# Canis lupus Glycerol-3-phosphate dehydrogenase (GPD2) [J9P5F5]

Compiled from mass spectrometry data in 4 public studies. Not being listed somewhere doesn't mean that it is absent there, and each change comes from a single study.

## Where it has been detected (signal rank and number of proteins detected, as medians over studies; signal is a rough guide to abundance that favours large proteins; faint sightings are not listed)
• mammary tumor; #460 of 2000 (1 study)
• endothelial colony-forming cells; #990 of 7200 (1 study)
• MDCK cells (Canis lupus familiaris with Influenza A virus); #810 of 1300 (1 study)
• SI-6 cells (Canis lupus familiaris with Influenza A virus); #880 of 1300 (1 study)

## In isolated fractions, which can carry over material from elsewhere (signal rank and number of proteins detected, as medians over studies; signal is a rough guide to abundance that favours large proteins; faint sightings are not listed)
• ileum, mucus; #350 of 3100 (1 study)
• cecum, mucus; #450 of 2700 (1 study)
• distal colon, mucus; #510 of 3600 (1 study)
• jejunum, mucus; #550 of 3500 (1 study)
• proximal colon, mucus; #590 of 3200 (1 study)
• duodenum, mucus; #630 of 3300 (1 study)